ZMO1932 (Uncharacterized protein), Zymomonas mobilis

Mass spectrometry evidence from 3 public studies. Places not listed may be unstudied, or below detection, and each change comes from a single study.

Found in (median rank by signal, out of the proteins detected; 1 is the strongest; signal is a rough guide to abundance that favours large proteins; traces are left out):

- cultured cells	rank 1000 of 1500 (3 studies, 930 to 1200)

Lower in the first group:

- cellobiose-adapted growth vs glucose growth, in cell pellets of Zymomonas mobilis ZM4 expressing Caulobacter crescentus glycosyl hydrolase GH3: 2-fold (n=3)
- 0.3 M ethanol vs untreated minimal medium, in Zymomonas mobilis ZM4 cultures grown anaerobically: 1.7-fold (n=3)
- 0.6 M ethanol vs untreated minimal medium, in Zymomonas mobilis ZM4 cultures grown anaerobically: 2.7-fold (n=3)
- 0.8 M ethanol vs untreated minimal medium, in Zymomonas mobilis ZM4 cultures grown anaerobically: 3.8-fold (n=3)
- 0.1 M isobutanol vs untreated minimal medium, in Zymomonas mobilis ZM4 cultures grown anaerobically: 2.1-fold (n=4)
- 0.15 M isobutanol vs untreated minimal medium, in Zymomonas mobilis ZM4 cultures grown anaerobically: 3.2-fold (n=4)